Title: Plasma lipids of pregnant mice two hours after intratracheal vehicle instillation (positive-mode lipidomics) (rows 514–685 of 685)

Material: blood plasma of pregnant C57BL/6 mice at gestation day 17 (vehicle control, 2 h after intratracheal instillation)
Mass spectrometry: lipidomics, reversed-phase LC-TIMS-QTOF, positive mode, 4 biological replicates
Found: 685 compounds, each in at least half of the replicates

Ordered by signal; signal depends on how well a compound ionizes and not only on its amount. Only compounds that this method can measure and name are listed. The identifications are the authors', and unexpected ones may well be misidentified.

{"Name": "SE 28:1/22:6", "Found in": "2/4"}
{"Name": "PC O-40:1", "Found in": "4/4"}
{"Name": "SM 40:0;O3", "Found in": "4/4"}
{"Name": "PE O-16:1_18:1", "Found in": "3/4"}
{"Name": "PC 32:3", "Found in": "4/4"}
{"Name": "DG 18:1_24:5", "Found in": "4/4"}
{"Name": "TG 22:6_22:6_22:6", "Found in": "4/4"}
{"Name": "TG 18:0_18:1_26:5", "Found in": "4/4"}
{"Name": "SM 33:2;O3", "Found in": "4/4"}
{"Name": "PC O-38:3", "Found in": "4/4"}
{"Name": "TG 18:2_18:2_26:1", "Found in": "4/4"}
{"Name": "TG 18:1_20:1_24:0", "Found in": "4/4"}
{"Name": "TG 10:0_18:2_18:2", "Found in": "3/4"}
{"Name": "TG O-18:0_18:1_20:4", "Found in": "4/4"}
{"Name": "Cer 18:0;O2/24:1", "Found in": "4/4"}
{"Name": "PC 16:2_19:2", "Found in": "4/4"}
{"Name": "PC 16:0_4:0;COOH", "Found in": "4/4"}
{"Name": "PE O-18:1_18:1", "Found in": "4/4"}
{"Name": "TG O-18:0_18:1_22:6", "Found in": "4/4"}
{"Name": "TG 10:1_18:1_18:2", "Found in": "4/4"}
{"Name": "TG O-22:0_18:1_20:1", "Found in": "4/4"}
{"Name": "PE O-16:1_22:4", "Found in": "2/4"}
{"Name": "PGPC", "Found in": "4/4"}
{"Name": "SM 44:1;O2", "Found in": "4/4"}
{"Name": "TG 18:2_18:4_18:4", "Found in": "4/4"}
{"Name": "DG 18:0_22:5", "Found in": "4/4"}
{"Name": "PC O-39:4", "Found in": "4/4"}
{"Name": "PC O-24:0", "Found in": "4/4"}
{"Name": "SE 28:1/18:1", "Found in": "3/4"}
{"Name": "SM 38:0;O2", "Found in": "4/4"}
{"Name": "TG 22:5_22:6_22:6", "Found in": "4/4"}
{"Name": "TG 18:1_18:1_25:0", "Found in": "4/4"}
{"Name": "SM 42:2;O3", "Found in": "4/4"}
{"Name": "TG O-22:0_16:0_20:4", "Found in": "4/4"}
{"Name": "PC O-46:7", "Found in": "4/4"}
{"Name": "PC 20:5_20:5", "Found in": "3/4"}
{"Name": "PC 18:5_26:6", "Found in": "4/4"}
{"Name": "SL 17:0;O/16:0;O", "Found in": "4/4"}
{"Name": "Biliverdin", "Found in": "4/4"}
{"Name": "TG O-22:1_18:0_22:6", "Found in": "4/4"}
{"Name": "TG 10:0_16:0_22:6", "Found in": "4/4"}
{"Name": "PC 42:1", "Found in": "4/4"}
{"Name": "TG O-20:0_18:2_22:6", "Found in": "3/4"}
{"Name": "TG 16:0_21:0_22:6", "Found in": "3/4"}
{"Name": "PE O-20:1_22:4", "Found in": "4/4"}
{"Name": "PC 40:1", "Found in": "4/4"}
{"Name": "PC O-35:3", "Found in": "4/4"}
{"Name": "Cer 18:2;O2/22:0", "Found in": "4/4"}
{"Name": "SL 17:0;O/15:0", "Found in": "4/4"}
{"Name": "PC 16:0_19:0", "Found in": "4/4"}
{"Name": "TG 18:1_22:0_22:6", "Found in": "4/4"}
{"Name": "TG O-22:0_18:1_20:4", "Found in": "4/4"}
{"Name": "PC 28:6", "Found in": "4/4"}
{"Name": "HexCer 18:2;O2/22:0", "Found in": "3/4"}
{"Name": "TG 18:1_20:4_24:0", "Found in": "3/4"}
{"Name": "TG O-22:1_18:2_20:2", "Found in": "3/4"}
{"Name": "PC O-21:0", "Found in": "4/4"}
{"Name": "LPE 17:0", "Found in": "4/4"}
{"Name": "LPC 22:2", "Found in": "4/4"}
{"Name": "TG O-22:1_18:2_20:4", "Found in": "3/4"}
{"Name": "PC O-39:6", "Found in": "4/4"}
{"Name": "Progesterone", "Found in": "4/4"}
{"Name": "SM 14:3;O2/32:8", "Found in": "3/4"}
{"Name": "LPC O-24:1", "Found in": "4/4"}
{"Name": "SL 17:0;O/17:0;O", "Found in": "4/4"}
{"Name": "PC 10:0_36:6", "Found in": "4/4"}
{"Name": "Cer 18:1;O2/40:2", "Found in": "4/4"}
{"Name": "PC 21:0_20:2", "Found in": "3/4"}
{"Name": "TG 16:0_18:2_30:1", "Found in": "4/4"}
{"Name": "SL 17:0;O/16:0", "Found in": "4/4"}
{"Name": "TG O-18:0_16:1_18:2", "Found in": "4/4"}
{"Name": "PC 40:0", "Found in": "4/4"}
{"Name": "TG 10:1_18:2_18:2", "Found in": "4/4"}
{"Name": "LPC 26:1", "Found in": "4/4"}
{"Name": "PC O-38:0", "Found in": "4/4"}
{"Name": "PE 38:2", "Found in": "4/4"}
{"Name": "PC 44:6", "Found in": "4/4"}
{"Name": "LPE O-18:1", "Found in": "4/4"}
{"Name": "PC O-46:6", "Found in": "4/4"}
{"Name": "LPC O-22:1", "Found in": "4/4"}
{"Name": "TG O-22:0_16:0_20:0", "Found in": "4/4"}
{"Name": "PE O-22:1_20:4", "Found in": "4/4"}
{"Name": "PC 44:5", "Found in": "4/4"}
{"Name": "PC O-35:4", "Found in": "3/4"}
{"Name": "SM 32:1;O3", "Found in": "4/4"}
{"Name": "PE O-24:2_20:4", "Found in": "4/4"}
{"Name": "DG 18:1_20:1", "Found in": "4/4"}
{"Name": "TG O-22:0_18:1_20:0", "Found in": "4/4"}
{"Name": "LPC 26:2", "Found in": "4/4"}
{"Name": "HexCer 18:0;O3/22:0;O", "Found in": "4/4"}
{"Name": "PC O-42:1", "Found in": "4/4"}
{"Name": "CAR 16:3", "Found in": "4/4"}
{"Name": "PE 38:1", "Found in": "4/4"}
{"Name": "SM 44:4;O2", "Found in": "3/4"}
{"Name": "PC 30:1", "Found in": "4/4"}
{"Name": "PC 15:0_16:1", "Found in": "2/4"}
{"Name": "DG 17:1_18:1", "Found in": "4/4"}
{"Name": "TG 16:0_18:2_30:0", "Found in": "4/4"}
{"Name": "LPE O-16:1", "Found in": "4/4"}
{"Name": "PC 38:0", "Found in": "3/4"}
{"Name": "TG 16:0_20:0_24:0", "Found in": "4/4"}
{"Name": "CAR 14:1", "Found in": "4/4"}
{"Name": "TG 18:1_18:2_27:0", "Found in": "4/4"}
{"Name": "TG 16:0_18:1_28:0", "Found in": "4/4"}
{"Name": "TG 15:0_18:1_18:1", "Found in": "4/4"}
{"Name": "TG 16:0_16:0_27:0", "Found in": "4/4"}
{"Name": "PS 40:7", "Found in": "4/4"}
{"Name": "TG 15:1_18:3_22:6", "Found in": "4/4"}
{"Name": "CAR 14:2", "Found in": "4/4"}
{"Name": "TG 16:0_20:1_25:0", "Found in": "4/4"}
{"Name": "PC 44:2", "Found in": "4/4"}
{"Name": "SM 28:1;O2", "Found in": "4/4"}
{"Name": "TG 18:2_22:6_24:0", "Found in": "3/4"}
{"Name": "PC O-35:2", "Found in": "4/4"}
{"Name": "Cer 18:1;O2/26:0;O", "Found in": "4/4"}
{"Name": "TG 18:1_18:2_28:1", "Found in": "4/4"}
{"Name": "SM 34:3;O2", "Found in": "4/4"}
{"Name": "HexCer 22:1;O2/20:0;O", "Found in": "3/4"}
{"Name": "LPC O-20:1", "Found in": "4/4"}
{"Name": "TG 16:3_16:3_18:2", "Found in": "4/4"}
{"Name": "TG O-22:0_18:0_20:4", "Found in": "4/4"}
{"Name": "TG 18:1_18:2_30:1", "Found in": "4/4"}
{"Name": "PC O-23:1", "Found in": "4/4"}
{"Name": "Cer 18:0;O2/18:0", "Found in": "4/4"}
{"Name": "PC O-41:7", "Found in": "4/4"}
{"Name": "LPC O-24:2", "Found in": "4/4"}
{"Name": "PC 42:0", "Found in": "4/4"}
{"Name": "PC 20:5_22:6", "Found in": "3/4"}
{"Name": "TG 18:1_22:6_24:0", "Found in": "4/4"}
{"Name": "SL 17:0;O/16:1;O", "Found in": "4/4"}
{"Name": "DG 18:0_22:4", "Found in": "4/4"}
{"Name": "PG 18:2_22:6", "Found in": "4/4"}
{"Name": "TG 18:2_18:2_28:1", "Found in": "4/4"}
{"Name": "LPC 24:5", "Found in": "4/4"}
{"Name": "TG 18:1_18:1_28:5", "Found in": "4/4"}
{"Name": "CAR 16:2", "Found in": "4/4"}
{"Name": "TG 9:0_18:2_18:2", "Found in": "3/4"}
{"Name": "CAR 12:0", "Found in": "4/4"}
{"Name": "TG 18:1_18:2_29:0", "Found in": "4/4"}
{"Name": "LPC 16:2", "Found in": "4/4"}
{"Name": "PC O-37:3", "Found in": "3/4"}
{"Name": "PC O-43:6", "Found in": "4/4"}
{"Name": "PC 22:1_24:6", "Found in": "4/4"}
{"Name": "HexCer 18:0;O2/24:1", "Found in": "4/4"}
{"Name": "TG 18:2_18:2_27:0", "Found in": "4/4"}
{"Name": "PC 34:5", "Found in": "4/4"}
{"Name": "PC O-24:1", "Found in": "4/4"}
{"Name": "TG O-22:0_18:2_22:1", "Found in": "4/4"}
{"Name": "TG 8:0_18:2_18:2", "Found in": "3/4"}
{"Name": "TG 18:2_18:2_30:1", "Found in": "4/4"}
{"Name": "PC 22:0_24:5", "Found in": "4/4"}
{"Name": "LPE O-20:1", "Found in": "4/4"}
{"Name": "PC O-40:0", "Found in": "3/4"}
{"Name": "PC 28:0", "Found in": "2/4"}
{"Name": "PC 16:4_22:5", "Found in": "3/4"}
{"Name": "PC O-45:7", "Found in": "4/4"}
{"Name": "LPC 16:3", "Found in": "4/4"}
{"Name": "PI 36:5", "Found in": "2/4"}
{"Name": "LPC 18:4", "Found in": "4/4"}
{"Name": "SM 38:3;O3", "Found in": "4/4"}
{"Name": "1-ACYL-PAF", "Found in": "4/4"}
{"Name": "PC 24:3_24:3", "Found in": "4/4"}
{"Name": "PC 44:1", "Found in": "3/4"}
{"Name": "TG 16:0_16:1_16:1", "Found in": "2/4"}
{"Name": "BMP 22:6_22:6", "Found in": "4/4"}
{"Name": "SM 36:2;O3", "Found in": "4/4"}
{"Name": "Cer 18:1;O2/26:1", "Found in": "2/4"}
{"Name": "LPC 24:4", "Found in": "2/4"}
{"Name": "SM 36:1;O3", "Found in": "3/4"}
{"Name": "LPC 22:3", "Found in": "2/4"}
{"Name": "PC 44:3", "Found in": "2/4"}
{"Name": "PC 17:0_24:1", "Found in": "2/4"}